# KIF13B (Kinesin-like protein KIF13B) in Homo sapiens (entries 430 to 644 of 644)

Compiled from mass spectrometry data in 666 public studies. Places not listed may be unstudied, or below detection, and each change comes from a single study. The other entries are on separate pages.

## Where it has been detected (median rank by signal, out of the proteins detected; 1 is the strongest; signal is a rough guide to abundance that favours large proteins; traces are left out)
- BLM cells  no. 4800 of 7700 (1 study)
- N/TERT-1 keratinocytes  no. 4600 of 6900 (1 study)
- cardiac organoids  no. 4500 of 6600 (1 study)
- LNCaP cells  no. 4600 of 6600 (3 studies, 3700 to 5200)
- iPSC-derived endothelial cells  no. 4600 of 6700 (1 study)
- MIA PaCa-2 cells  no. 4700 of 7000 (3 studies, 3900 to 5200)
- OECM-1 cells  no. 4700 of 6700 (1 study)
- embryoid bodies  no. 4900 of 7200 (1 study)
- hESC-derived organoids  no. 4800 of 7200 (1 study)
- foreskin fibroblasts  no. 5500 of 9000 (1 study)
- leukemic stem/progenitor cells  no. 5200 of 7800 (1 study)
- NCI-H1975 cells  no. 5400 of 7900 (1 study)
- T-REx-293 cells  no. 5800 of 8900 (1 study)
- iPSC-derived dopaminergic neurons  no. 5900 of 8800 (1 study)

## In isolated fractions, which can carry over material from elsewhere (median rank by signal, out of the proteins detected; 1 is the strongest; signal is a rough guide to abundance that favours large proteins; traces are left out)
- seminal plasma, extracellular vesicles  no. 300 of 2200 (1 study)
- plasma cells, cell surface  no. 390 of 3500 (1 study)
- MCF-12F cells, mitochondria  no. 340 of 2100 (1 study)
- Huh7 cells, cytoplasm  no. 600 of 5700 (1 study)
- MDA-MB-231 cells, mitochondria  no. 410 of 2100 (1 study)
- T47D cells, mitochondria  no. 440 of 2100 (1 study)
- iPSC-derived cardiac fibroblast matrix, decellularized extracellular matrix  no. 910 of 5700 (1 study)
- fibroblasts, cytosol  no. 1300 of 6100 (1 study)
- iPSC-derived astrocytes, extracellular vesicles (Homo sapiens with JC polyomavirus)  no. 1000 of 3600 (1 study)
- fibroblasts, cytosol (Homo sapiens with Murine respirovirus)  no. 1300 of 5900 (1 study)
- glioblastoma cells, mitochondria-associated membranes  no. 1500 of 7500 (1 study)

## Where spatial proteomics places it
- cytosol  NCI-H727 cells, A549 cells
- nucleus (UniProt gives cytoplasm and cytoskeleton)  U2OS cells
- cytosol, including cytoskeleton  MCF7 cells

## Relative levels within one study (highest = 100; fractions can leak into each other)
- HCC1419 cells 100, SUM149PT cells 32, CAL-51 cells 32, T47D cells 30, down to MCF7 cells 19
- SUM185PE cells 100, MDA-MB-468 cells 35, BT-549 cells 34, HCC1937 cells 27, down to HCC2157 cells 18
- hepatocytes 100, Kupffer cells 58, liver sinusoidal endothelial cells 13, hepatic stellate cells 2
- embryoid bodies 100, embryonic stem cells 45, foreskin fibroblasts 37
- RS4;11 cells 100, SKM-1 cells 80, MOLM-13 cells 70, ML-2 cells 62, down to NB4 cells 22
- SK-MEL-1 cells 100, SH-4 cells 66, RPMI-7951 cells 59, G-361 cells 58, down to SK-MEL-3 cells 35
- COR-L24 cells 100, TT cells 55, SU.86.86 cells 38, KYSE-270 cells 29
- HUVEC 100, iPSC-derived endothelial cells 37, induced pluripotent stem cells 24
- SK-N-AS cells 100, Jurkat cells 58, CAL-33 cells 37, HEK293T cells 26
- RPE1 cells 100, U2OS cells 74, HCT116 cells 59, HEK293T cells 45
- Hep3B cells 100, Huh7 cells 99, PLC/PRF/5 cells 83, HepG2 cells 59, down to SNU-182 cells 5
- SK-MEL-2 cells 100, A431 cells 94, LPS141 cells 59, SK-MEL-147 cells 51, down to NCI-H1975 cells 20
- HPAC cells 100, AsPC-1 cells 43, SW1990 cells 30, Panc 10.05 cells 13, down to PANC-1 cells 3
- CaOV3 cells 100, SK-OV-3 cells 84, NIH:OVCAR-3 cells 58, ES-2 cells 57, down to A2780 cells 22

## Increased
- human A431 epidermoid carcinoma cells | gefitinib (48 h) vs untreated, both with control siRNA | 1.4-fold (n=3)
- primary B cells isolated from human peripheral blood and cultured | EBV infection (14 days) vs uninfected | 1.6-fold (n=3)
- primary B cells isolated from human peripheral blood and cultured | EBV infection (28 days) vs uninfected | 1.9-fold (n=3)
- chromatin fraction of human BLaER1 cells | ML-792 (SUMOi) vs DMSO, 24 h after induction | 2.2-fold (n=3)
- primary normal human bronchial epithelial cells (NHBE) grown in culture | SARS-CoV infection vs mock, both vehicle-treated | 1.6-fold (n=6)
- primary normal human bronchial epithelial cells (NHBE) grown in culture | SARS-CoV-2 infection vs mock, both vehicle-treated | 1.6-fold (n=6)
- human BT-549 breast cancer cells vs human MCF-10A breast epithelial cells | BT-549 triple-negative breast cancer cells vs non-tumorigenic MCF-10A cells | 4.2-fold (n=9)
- human Calu-3 cells | SARS-CoV-2 infection (24 h) vs mock | 1.5-fold (n=3)
- differentiated epithelial cells of human colon organoids grown in vitro vs stem cells of human colon organoids grown in vitro | differentiated cells vs stem cells | 1.7-fold (n=3)
- human colorectal cancer patient-derived organoid cells | IKKα knockout vs wild type | 1.6-fold (n=3)
- normal human dermal fibroblasts cultured in vitro | conversion into adipocyte-like cells vs non-converted fibroblasts | 18-fold (n=6)
- human neocortex-derived neuroepithelial stem cell cultures | 90 days of differentiation vs undifferentiated stem cells | 1.9-fold (n=3)
- human neocortex-derived neuroepithelial stem cell cultures | 120 days of differentiation vs undifferentiated stem cells | 1.7-fold (n=2)
- embryoid bodies differentiated from human HS980 embryonic stem cells vs human HS980 embryonic stem cells | embryoid body differentiation vs undifferentiated stem cells | 2.2-fold (n=3)
- microdissected parenchymal regions of pancreas from pancreatic ductal adenocarcinoma patients | neoplastic parenchyma vs histologically healthy acinar parenchyma | 2.5-fold (n=9)
- patient-derived GNS166 glioma stem cells cultured as adherent neural stem cell cultures | 5 µM FRB44 vs untreated | 1.6-fold (n=4)
- patient-derived GNS166 glioma stem cells cultured as adherent neural stem cell cultures | 5 µM FRB56 vs untreated | 1.7-fold (n=4)
- human HCC827 lung adenocarcinoma cells | gefitinib-resistant HCC827/GR vs parental HCC827 | 1.6-fold (n=3)
- human HCCLM3 hepatocellular carcinoma cells | TGFB1 (10 ng/mL, 48 h) vs untreated | 1.5-fold (n=3)
- human HEK293 cells | COX6B1 knockout vs wild type | 1.5-fold (n=3)
- human HEK293 cells | AOX expression in COX6B1 knockout vs COX6B1 knockout | 1.5-fold (n=3)
- human HEK293 cells | ATP5F1B knockout vs wild type | 1.9-fold (n=3)
- human HEK293T cells | chronic heat stress 39 °C for 4 days vs 37 °C, Hsp90α knockout | 1.8-fold (n=3)
- human HEK293T cells | chronic heat stress 39 °C for 4 days vs 37 °C, Hsp90β knockout | 1.8-fold (n=3)
- human HEK293T cells | MG132 vs DMSO in complete medium | 1.9-fold (n=4)
- induced hepatocytes differentiated from human iPSCs in culture vs human induced pluripotent stem cells | induced hepatocytes vs iPSCs, both control | 4.2-fold (n=5)
- human induced pluripotent stem cells differentiated into keratinocytes in culture | day 17 of differentiation vs day 0 | 1.5-fold (n=5)
- human Ff-I01 iPSCs differentiated into hepatocyte-like cells in 2D culture | day 4 of differentiation vs day 0 iPSCs | 1.4-fold (n=2)
- human Ff-I01 iPSCs differentiated into hepatocyte-like cells in 2D culture | day 9 of differentiation vs day 0 iPSCs | 1.4-fold (n=3)
- human Ff-I01 iPSCs differentiated into hepatocyte-like cells in 2D culture | day 11 of differentiation vs day 0 iPSCs | 1.6-fold (n=3)
- human Ff-I01 iPSCs differentiated into hepatocyte-like cells in 2D culture | day 13 of differentiation vs day 0 iPSCs | 1.4-fold (n=3)
- human Ff-I01 iPSCs differentiated into hepatocyte-like cells in 2D culture | day 21 of differentiation vs day 0 iPSCs | 1.8-fold (n=3)
- human jejunal enteroids derived from adult stem cells | apical-out suspension culture vs Matrigel culture, both in differentiation medium for 6 days | 1.8-fold (n=4)
- adjacent non-tumour kidney tissue from patients with chromophobe renal cell carcinoma | chromophobe renal cell carcinoma tumour vs adjacent healthy kidney tissue | 10-fold (n=10)
- iPSC-derived kidney organoids at day 25 of differentiation | hypoxia (1% O2, 48 h) then 5-day normoxic recovery vs normoxia at day 25 | quantified only in d25 post-hypoxia (n=4)
- immortalized human KM155C25 skeletal muscle satellite cells | differentiation day 1 (24 h) vs proliferating myoblasts (day -1) | 1.4-fold (n=3)
- immortalized human KM155C25 skeletal muscle satellite cells | differentiation day 2 (48 h) vs proliferating myoblasts (day -1) | 1.6-fold (n=3)
- immortalized human KM155C25 skeletal muscle satellite cells | differentiation day 3 (72 h) vs proliferating myoblasts (day -1) | 1.7-fold (n=3)
- immortalized human KM155C25 skeletal muscle satellite cells | differentiation day 4 (96 h) vs proliferating myoblasts (day -1) | 1.8-fold (n=3)
- human LNCaP prostate cancer cells vs human RWPE-1 benign prostate epithelial cells | LNCaP prostate cancer cells vs benign RWPE-1 cells, both in MEM | 1.5-fold (n=3)
- human LNCaP cells grown in charcoal-stripped serum medium | 10 nM R1881 vs ethanol vehicle | 2.3-fold (n=3)
- formalin-fixed paraffin-embedded non-small cell lung cancer tissue | lung adenocarcinoma vs squamous cell carcinoma | 2-fold (n=14)
- human MCF7 breast cancer cells | STARD7 shRNA knockdown vs control shRNA | 1.6-fold (n=3)
- human MCF7 breast cancer cells | long-term estrogen-deprived (LTED) vs parental, both serum-starved and unstimulated | 2.5-fold (n=3)
- human MCF7 breast cancer cells | long-term estrogen-deprived (LTED) cells in their own estrogen-free medium vs parental cells in normal medium | 2.2-fold (n=3)
- human MCF7 breast cancer cells | tamoxifen-resistant (TAMR) cells with 4-hydroxytamoxifen vs parental cells in normal medium | 1.6-fold (n=3)
- human MCF7 breast cancer cells | long-term estrogen deprivation vs parental regular medium | 2.3-fold (n=3)
- human MDA-MB-231 breast cancer cells vs human MCF-10A breast epithelial cells | MDA-MB-231 triple-negative breast cancer cells vs non-tumorigenic MCF-10A cells | 3.3-fold (n=9)
- human MDA-MB-231 triple-negative breast cancer cells | radioresistant vs parental (radiosensitive) | 4.4-fold (n=3)
- human OE33 oesophageal adenocarcinoma cells | radioresistant OE33R vs parental radiosensitive OE33P | 1.8-fold (n=4)
- formalin-fixed paraffin-embedded pancreas tissue from people | pancreatic ductal adenocarcinoma vs normal | 2.7-fold (n=9)
- human pancreatic ductal adenocarcinoma cells | JWJ-01-306 (5 days) vs DMSO | 1.5-fold (n=3)
- pancreatic cells differentiated in vitro from human embryonic stem cell line HUES8 | day 59 duct-like organoids vs day 13 pancreatic progenitors | 2-fold (n=3)
- human PC3 prostate cancer cells vs human RWPE-1 benign prostate epithelial cells | PC3 prostate cancer cells vs benign RWPE-1 cells, both in MEM | 1.5-fold (n=3)
- human PC3 cells | compound T (48 h) vs DMSO | 1.8-fold (n=3)
- human RD embryonal rhabdomyosarcoma cells | STAU1 knockdown vs control | 3.2-fold (n=3)
- human ReNcell neural stem cells differentiated into neurons | day 8 vs day 0 of neuronal induction, 2D culture | 1.7-fold (n=2)
- human ReNcell neural stem cells differentiated into neurons | day 18 vs day 0 of neuronal induction, 2D culture | 1.7-fold (n=2)
- human ReNcell neural stem cells differentiated into neurons | day 8 vs day 0 of neuronal induction, 3D culture | 1.4-fold (n=2)
- human ReNcell neural stem cells differentiated into neurons | day 18 vs day 0 of neuronal induction, 3D culture | 1.3-fold (n=2)
- human SH-SY5Y neuroblastoma cells | retinoic acid (7 days) vs vehicle | 2.1-fold (n=3)
- human SH-SY5Y neuroblastoma cells | differentiated vs undifferentiated, wild type | 1.6-fold (n=3)
- human SW620 colorectal adenocarcinoma cells vs human SW480 colorectal adenocarcinoma cells | SW620 vs SW480 cells | 1.4-fold (n=3)
- human naive pluripotent stem cells differentiated in 2D culture toward trophectoderm | 2% DMSO vs N2B27 medium without DMSO | 2-fold
- human U1 promonocytic cells latently infected with HIV-1 | DON plus prostratin vs untreated | 1.3-fold (n=3)
- human U937 promonocytic cells | DON plus prostratin vs untreated | 1.3-fold (n=3)

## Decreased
- human A549 lung carcinoma cells | PRDX6 knockdown vs control siRNA, both with 4 Gy ionizing radiation | 2.5-fold (n=3)
- sorted CD14++CD16- classical blood monocytes of adults | ARDS vs healthy control | 6-fold (n=4)
- brain organoids derived from human induced pluripotent stem cells | prototypic OROV BeAn infection vs mock | 1.9-fold (n=3)
- brain organoids derived from human induced pluripotent stem cells | novel reassortant OROV infection vs mock | 1.8-fold (n=3)
- formalin-fixed paraffin-embedded tissue from colorectal cancer patients | primary colorectal cancer tumour vs normal colon tissue | 1.7-fold (n=16)
- colorectal carcinoma tissue vs colorectal adenoma tissue | colorectal cancer vs adenoma | 1.6-fold (n=30)
- laser-microdissected epithelial cells from human fallopian tube lesions and high-grade serous carcinoma | STIL vs FOXJ1-negative epithelium | 1.7-fold (n=8)
- laser-microdissected epithelial cells from human fallopian tube lesions and high-grade serous carcinoma | invasive carcinoma vs FOXJ1-negative epithelium | 2.6-fold (n=6)
- frontal cortex tissue homogenates from human donors | Alzheimer's disease (Braak 4-6) vs non-demented controls (Braak 0-3) | 1.6-fold (n=30)
- frontal cortex tissue homogenates from human donors | cerebral amyloid angiopathy vs non-demented controls (Braak 0-3) | 1.8-fold (n=5)
- human HT-1080 cells | NCGC-6782 (1 µM, 24 h) vs DMSO | 1.6-fold (n=4)
- H9 human embryonic stem cells differentiating into induced neurons by NGN2 induction | day 4 vs day 0 of neuronal differentiation | 1.5-fold (n=2)
- H9 human embryonic stem cells differentiating into induced neurons by NGN2 induction | day 6 vs day 0 of neuronal differentiation | 1.3-fold (n=2)
- human induced pluripotent stem cells 201B7 vs human dermal fibroblasts HDF1388 in culture | iPSC 201B7 vs parental dermal fibroblasts | 2.6-fold (n=3)
- human induced pluripotent stem cells differentiated into keratinocytes in culture | passage 0 vs day 17 of differentiation | 2.7-fold (n=5)
- human KOLF2.1J iPSCs differentiated into neurons in culture | day 7 of neuronal differentiation vs undifferentiated iPSCs | 2-fold (n=5)
- human KOLF2.1J iPSCs differentiated into neurons in culture | day 10 of neuronal differentiation vs undifferentiated iPSCs | 2.1-fold (n=5)
- human KOLF2.1J iPSCs differentiated into neurons in culture | day 14 of neuronal differentiation vs undifferentiated iPSCs | 2.7-fold (n=5)
- human KOLF2.1J iPSCs differentiated into neurons in culture | day 21 of neuronal differentiation vs undifferentiated iPSCs | 2.4-fold (n=5)
- human KOLF2.1J iPSCs differentiated into neurons in culture | day 28 of neuronal differentiation vs undifferentiated iPSCs | 1.6-fold (n=5)
- human K029A melanoma cells | chronic BRAF-inhibitor resistant vs parental, both DMSO-treated | 1.5-fold (n=3)
- formalin-fixed paraffin-embedded liver tissue from patients with hepatocellular carcinoma | lymphocyte-rich hepatocellular carcinoma vs adjacent normal tissue | 1.9-fold (n=13)
- early-stage non-small cell lung cancer tumours | squamous cell carcinoma vs adenocarcinoma | 1.5-fold (n=32)
- human MDA-MB-231 breast cancer cells | actinomycin D (18 h) vs untreated | 1.5-fold (n=5)
- human NB1 neuroblastoma cells | ALKAL2 with lorlatinib vs ALKAL2 alone, 24 h | 1.4-fold (n=2)
- laser-microdissected cells from formalin-fixed prostate tissue of a patient with signet ring cell carcinoma | signet ring carcinoma cells vs non-cancerous epithelial cells | 2.1-fold (n=3)
- human RPE1 cells arrested in G1 with palbociclib | palbociclib 6 days vs 2 days | 1.5-fold (n=3)
- sonicate fluid from arthroplasty components removed at revision surgery from people | periprosthetic joint infection vs non-infectious arthroplasty failure | 2-fold (n=24)
- chromatin fraction of human U2OS cells | H2O2 (60 min) vs untreated | 1.6-fold (n=4)

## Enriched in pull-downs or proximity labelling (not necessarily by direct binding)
- streptavidin pull-downs of mitochondrial fractions from human cultured cells expressing TurboID (BF) fusions | ATP5A pull-down vs mitochondrial-targeted control, empty vector, DMSO | quantified only in ATP5A empty DMSO (n=3)
- streptavidin pull-downs of biotinylated proteins from human Flp-In T-REx HEK293 cells | TurboID-TTC5 pull-down vs untagged cells, both DMSO | 2.3-fold (n=2)
- RIME pull-downs from human OCI-Ly7 lymphoma cells | anti-PCGF6 pull-down vs rabbit IgG, DMSO-treated cells | quantified only in PCGF6 DMSO (n=4)

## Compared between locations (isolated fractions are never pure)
- Homo sapiens A549 cells | late vs early endosomes, infected without amphotericin B | 1.6-fold lower (n=3)
- archival FFPE triple-negative breast cancer tissue, laser-microdissected cellular neighborhoods | immune-enriched vs tumor-enriched cellular neighborhood | 1.9-fold higher (n=4)
- Homo sapiens CD4+ T cells | nucleus vs cytosol, resting cells | 2.7-fold lower (n=3)
- Homo sapiens CD4+ T cells | membrane/organelle fraction vs cytosol, resting cells | 2-fold lower (n=3)
- Homo sapiens | immortalized HCMEC/D3 cells vs primary HBMVEC | 1.8-fold lower (n=3)
- Homo sapiens | hepatic stellate cells vs hepatocytes | 36-fold lower (n=3)
- Homo sapiens | HepG2 cells vs PH5CH hepatocytes | 1.6-fold higher (n=3)
- Homo sapiens | HLE cells vs PH5CH hepatocytes | 2.1-fold lower (n=3)
- Homo sapiens | HT-29 cells vs iPSCs | 1.3-fold higher (n=3)
- Homo sapiens | HUVECs vs iPSCs | 4.1-fold higher (n=3)
- extracellular vesicles from conditioned medium of human Jurkat cells | 100,000 g pellet vs 10,000 g pellet | 1.7-fold higher (n=3)
- Homo sapiens | KURAMOCHI vs NIHOVCAR3 cells | 1.9-fold lower (n=6)
- Homo sapiens | KURAMOCHI vs CAOV3 cells | 3.4-fold lower (n=6)
- Homo sapiens | liver sinusoidal endothelial cells vs hepatocytes | 5.3-fold lower (n=3)
- Homo sapiens | monocytes vs CD8+ T cells | 1.8-fold lower (n=4)
- Homo sapiens | stroma vs tumor epithelium | 6.7-fold lower (n=15)
- Homo sapiens | tumor cell compartment vs stroma compartment, primary tumor | 6.3-fold higher (n=12)

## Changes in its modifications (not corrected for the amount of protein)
- K648 acetylation (Q9NQT8): human HAP1 cells | MS-275 (3 µM, 24 h) vs untreated | 1.4-fold higher (n=3)
- S1379 phosphorylation (Q9NQT8): human BL-2 Burkitt lymphoma cells | 30 min anti-IgM stimulation vs unstimulated, both with DMSO solvent | 1.6-fold higher (n=2)
- S1379 phosphorylation (Q9NQT8): washed blood platelets from healthy adult volunteers | CRP-XL (10 µg/ml, 5 min) vs resting | 6.5-fold higher (n=5)
- S1379 phosphorylation (Q9NQT8): human OVCAR5 ovarian cancer cells | cisplatin for 24 h vs untreated, V5-CT45 cells | 1.8-fold lower (n=4)
- S1381 phosphorylation (Q9NQT8): human 59M ovarian cancer cells | CT45 siRNA vs control siRNA, carboplatin | 1.6-fold lower (n=4)
- S1381 phosphorylation (Q9NQT8): FACS-sorted erythroid cells from in vitro differentiation of human CD34+ hematopoietic stem and progenitor cells | orthochromatic stage vs polychromatophilic stage | 2.2-fold higher (n=4)
- S1381 phosphorylation (Q9NQT8): human RPE1 epithelial cells | DYRK1B-SFB overexpression (doxycycline, 36 h) vs DYRK1B control line | 2.9-fold higher (n=2)
- S1381 phosphorylation (Q9NQT8): differentiated human SGBS adipocytes at day 12 | 2 µM rosiglitazone vs solvent control | quantified only in rosiglitazone (n=4)
- S1381 phosphorylation (Q9NQT8): human skin-derived mast cells cultured from skin | SCF (8 min) vs untreated | 1.7-fold lower (n=3)
- S1381 phosphorylation (Q9NQT8): human skin-derived mast cells cultured from foreskin tissue | SCF (8 min) vs untreated | 1.7-fold lower (n=3)
- S1381 phosphorylation (Q9NQT8): human SW837 colorectal cancer cells | MRTX1257 (72 h) vs DMSO | 1.6-fold higher (n=4)
- S1381 phosphorylation (Q9NQT8): orthotopic xenograft tumours of human HPAF-II pancreatic cancer cells in NSG mice | ETC-159 (56 h) vs vehicle | 2-fold higher (n=5)
- S1391 phosphorylation (Q9NQT8): human 59M ovarian cancer cells | carboplatin vs untreated, control siRNA | 2.2-fold higher (n=4)
- S1391 phosphorylation (Q9NQT8): human 59M ovarian cancer cells | CT45 siRNA vs control siRNA, carboplatin | 2.4-fold lower (n=4)
- S1391 phosphorylation (Q9NQT8): washed blood platelets from healthy adult volunteers | CRP-XL (10 µg/ml, 5 min) vs resting | 2-fold lower (n=5)
- S1391 phosphorylation (Q9NQT8): human cardiac myocytes (HCM) in culture | 10% serum (10 min) vs untreated | 2.1-fold lower (n=4)
- S1391 phosphorylation (Q9NQT8): human DLD-1 cells | 10% serum (10 min) vs untreated | 1.7-fold lower (n=4)
- S1391 phosphorylation (Q9NQT8): human NCI-H358 lung cancer cells | MRTX1257 (24 h) vs DMSO | 1.6-fold higher (n=4)
- S1391 phosphorylation (Q9NQT8): human NCI-H358 lung cancer cells | MRTX1257 (72 h) vs DMSO | 1.5-fold higher (n=4)
- S1391 phosphorylation (Q9NQT8): human HaCaT cells | 10% serum (10 min) vs untreated | 1.8-fold lower (n=4)
- S1391 phosphorylation (Q9NQT8): human ML-1 cells | 10% serum (10 min) vs untreated | 3.5-fold lower (n=4)
- S1391 phosphorylation (Q9NQT8): human RPE1 epithelial cells | DYRK1B-SFB overexpression (doxycycline, 36 h) vs DYRK1B control line | 1.9-fold higher (n=2)
- S1400 phosphorylation (Q9NQT8): human cardiac myocytes (HCM) in culture | 10% serum (10 min) vs untreated | 100-fold higher (n=4)
- S1410 phosphorylation (Q9NQT8): human BL-2 Burkitt lymphoma cells | 30 min anti-IgM stimulation vs unstimulated, both with DMSO solvent | 1.3-fold lower (n=2)
- S1410 phosphorylation (Q9NQT8): washed blood platelets from healthy adult volunteers | CRP-XL (10 µg/ml, 5 min) vs resting | 6.4-fold lower (n=5)
- S1410 phosphorylation (Q9NQT8): human ML-1 cells | 10% serum (10 min) vs untreated | 1.6-fold lower (n=4)
- S1410 phosphorylation (Q9NQT8): human OE19 oesophageal adenocarcinoma cells | lapatinib (24 h) vs DMSO | 1.6-fold higher (n=3)
- S1410 phosphorylation (Q9NQT8): differentiated human SGBS adipocytes at day 12 vs human SGBS preadipocytes | differentiated adipocytes (solvent) vs preadipocytes | quantified only in solvent (n=4)
- S1410 phosphorylation (Q9NQT8): human skin-derived mast cells cultured from skin | SCF (8 min) vs untreated | 2.7-fold lower (n=3)
- S1410 phosphorylation (Q9NQT8): human skin-derived mast cells cultured from skin | SCF (30 min) vs untreated | 2.2-fold lower (n=3)
- S1410 phosphorylation (Q9NQT8): human skin-derived mast cells cultured from foreskin tissue | SCF (8 min) vs untreated | 2.7-fold lower (n=3)
- S1410 phosphorylation (Q9NQT8): human skin-derived mast cells cultured from foreskin tissue | SCF (30 min) vs untreated | 2.2-fold lower (n=3)
- S1410 phosphorylation (Q9NQT8): human U251 glioblastoma cells | 10 µM ALGERNON (72 h) vs untreated | 1.9-fold lower (n=4)
- S1497 phosphorylation (Q9NQT8): human cardiac myocytes (HCM) in culture | 10% serum (10 min) vs untreated | 5.7-fold lower (n=4)
- S1497 phosphorylation (Q9NQT8): human HaCaT cells | 10% serum (10 min) vs untreated | 7.7-fold lower (n=4)
- S1497 phosphorylation (Q9NQT8): human ML-1 cells | 10% serum (10 min) vs untreated | 5.3-fold lower (n=4)
- S1644 phosphorylation (Q9NQT8): washed blood platelets from healthy adult volunteers | CRP-XL (10 µg/ml, 5 min) vs resting | 4-fold lower (n=5)
- S1644 phosphorylation (Q9NQT8): human cardiac myocytes (HCM) in culture | 10% serum (10 min) vs untreated | 2-fold lower (n=4)
- S1644 phosphorylation (Q9NQT8): human DLD-1 cells | 10% serum (10 min) vs untreated | 2-fold lower (n=4)
- S1644 phosphorylation (Q9NQT8): human HaCaT cells | 10% serum (10 min) vs untreated | 6.2-fold lower (n=4)
- S1644 phosphorylation (Q9NQT8): human HCT116 cells | Salmonella infection (30 min) vs uninfected | 3.2-fold lower (n=3)
- S1644 phosphorylation (Q9NQT8): human HCT116 cells | Salmonella infection (2 h) vs uninfected | 1.6-fold lower (n=3)
- S1644 phosphorylation (Q9NQT8): human HCT116 cells | Salmonella infection for 2 h vs 30 min | 1.7-fold higher (n=3)
- S1644 phosphorylation (Q9NQT8): human HEK293 cells | 14H SGK inhibitor vs DMSO, both with IGF1 | 1.6-fold lower (n=3)
- S1644 phosphorylation (Q9NQT8): human ML-1 cells | 10% serum (10 min) vs untreated | 2.5-fold lower (n=4)
- S1644 phosphorylation (Q9NQT8): human retinal pigment epithelial cells | okadaic acid vs untreated | 1.4-fold higher (n=3)
- S1644 phosphorylation (Q9NQT8): human RPE-1 retinal pigment epithelial cells | DYRK1A(WT)-SFB overexpression vs parental | 1.4-fold lower (n=4)
- S1644 phosphorylation (Q9NQT8): human RPE-1 retinal pigment epithelial cells | kinase-dead DYRK1A(K188R)-SFB vs wild-type DYRK1A-SFB overexpression | 1.4-fold higher (n=4)
- S1644 phosphorylation (Q9NQT8): differentiated human SGBS adipocytes at day 12 | 2 µM rosiglitazone vs solvent control | 1.7-fold lower (n=4)
- S1644 phosphorylation (Q9NQT8): human skin-derived mast cells cultured from skin | SCF (8 min) vs untreated | 2.7-fold lower (n=3)
- S1644 phosphorylation (Q9NQT8): human skin-derived mast cells cultured from foreskin tissue | SCF (8 min) vs untreated | 2.7-fold lower (n=3)
- S1644 phosphorylation (Q9NQT8): human pluripotent stem cells differentiating into cerebral organoids | 8 days vs 0 min of differentiation | 1.3-fold higher (n=4)
- S1644 phosphorylation (Q9NQT8): human SW-480 colorectal adenocarcinoma cells | LB-100 (4 µM, 12 h) vs untreated | 1.6-fold higher (n=4)
- S1644 phosphorylation (Q9NQT8): CMAS knockout THP-1 macrophages stimulated with LPS | lipid-tethered Siglec-9 glycopolypeptide vs vehicle, both with LPS for 5 min | 1.3-fold lower (n=3)
- S1795 phosphorylation (Q9NQT8): human HCT116 cells | Salmonella infection (30 min) vs uninfected | 2.4-fold higher (n=3)
- S1797 phosphorylation (Q9NQT8): human ML-1 cells | 10% serum (10 min) vs untreated | 5.3-fold lower (n=4)
- S1797 phosphorylation (Q9NQT8): human T24 bladder cancer cells | hypoxia and glucose deprivation vs normoxia and glucose-replete | 1.9-fold higher (n=3)